**Pseudomonas aeruginosa rpsE (Small ribosomal subunit protein uS5)**

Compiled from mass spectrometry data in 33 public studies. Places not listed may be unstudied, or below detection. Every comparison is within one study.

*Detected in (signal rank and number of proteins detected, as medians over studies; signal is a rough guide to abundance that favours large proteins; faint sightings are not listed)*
intracellular in epithelial cells (Pseudomonas aeruginosa with Homo sapiens) — no. 37 of 4200 (1 study)
cultured cells (Pseudomonas aeruginosa with Pseudomonas phage phiKZ) — no. 37 of 3000 (2 studies, 33 to 41)
cultured cells (Pseudomonas aeruginosa with Pseudomonas phage WCHPA-P1) — no. 53 of 3400 (1 study)
cultured cells — no. 69 of 2400 (23 studies, middle half 48 to 130)
pellicle biofilm — no. 390 of 1800 (1 study)

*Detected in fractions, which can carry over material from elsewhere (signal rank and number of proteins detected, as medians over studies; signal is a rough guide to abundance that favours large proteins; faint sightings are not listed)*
cultured cells, membranes — no. 23 of 3600 (1 study)
cultured cells, soluble fraction — no. 39 of 2200 (1 study)
cultured cells, polyphosphate granule-enriched pellet — no. 35 of 720 (1 study)
cultured cells, cell surface — no. 57 of 930 (1 study)
cultured cells, extracellular vesicles — no. 120 of 1500 (2 studies, 120 to 130)
cultured cells, culture medium — no. 92 of 590 (1 study)

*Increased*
Pseudomonas aeruginosa PA14 cultures; SsoPox W263I lactonase vs inactive SsoPox 5A8: 3.1× (n=4)
Pseudomonas aeruginosa PA14 cultures; SsoPox W263I plus GcL lactonases vs inactive SsoPox 5A8: 2.9× (n=4)
Pseudomonas aeruginosa UCBPP-PA14 cells in MOPS minimal medium; nutrient-replete growth vs 48 h nitrogen starvation: 3.7× (n=4)

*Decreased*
Pseudomonas aeruginosa PA14 liquid cultures; 6 h vs 1 h of growth: 3× (n=4)
Pseudomonas aeruginosa PA14 liquid cultures; 10 h vs 1 h of growth: 2.7× (n=4)